# Cricetulus griseus I79_008613 NADH dehydrogenase [ubiquinone] 1 alpha subcomplex subunit 5

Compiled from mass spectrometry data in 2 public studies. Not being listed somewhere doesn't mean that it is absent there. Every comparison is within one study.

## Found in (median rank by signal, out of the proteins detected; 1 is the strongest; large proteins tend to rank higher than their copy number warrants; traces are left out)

CHO-K1GS cells [rank 2000 of 4700 (1 study)]
CHO-K1 cells [rank 2300 of 4400 (1 study)]

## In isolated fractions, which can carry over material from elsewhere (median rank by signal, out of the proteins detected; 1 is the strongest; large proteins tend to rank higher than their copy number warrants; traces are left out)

CHO cells, subcellular fractions pooled [rank 1100 of 4600 (1 study)]